# Free amino acids in brains of newly emerged honeybee workers (Apis mellifera)

Brains were dissected from worker honeybees collected on the day they emerged as adults, before their gut bacteria are established, and pooled by hive. Free amino acids and GABA were measured by targeted LC-MS/MS after phenyl isothiocyanate derivatization.

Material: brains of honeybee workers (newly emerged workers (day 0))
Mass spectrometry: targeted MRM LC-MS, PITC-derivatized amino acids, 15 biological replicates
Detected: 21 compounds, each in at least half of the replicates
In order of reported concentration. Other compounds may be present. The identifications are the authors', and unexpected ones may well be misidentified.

Alanine
Glutamic acid
Lysine
Glutamine
Arginine
Glycine
GABA
Leucine
Aspartic acid
Asparagine
Tyrosine
Proline
Valine
Isoleucine
Tryptophan
Serine
Phenylalanine
Threonine
Methionine
Histidine
Ornithine

Alanine leads the panel, followed by glutamate and lysine, while GABA, the main inhibitory neurotransmitter of the insect brain, ranks seventh. The ranking covers only this fixed panel of amino acids, not the whole brain metabolome.